== Danio rerio myhz1.3 – Myosin, heavy polypeptide 1.3, skeletal muscle ==

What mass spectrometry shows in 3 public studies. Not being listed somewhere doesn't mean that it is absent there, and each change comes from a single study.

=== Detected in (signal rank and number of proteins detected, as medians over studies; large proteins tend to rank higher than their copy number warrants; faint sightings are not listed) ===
* larva  #3 of 1300 (1 study)
* larval trunk  #19 of 5700 (1 study)
* endothelial cells  #1200 of 2000 (1 study)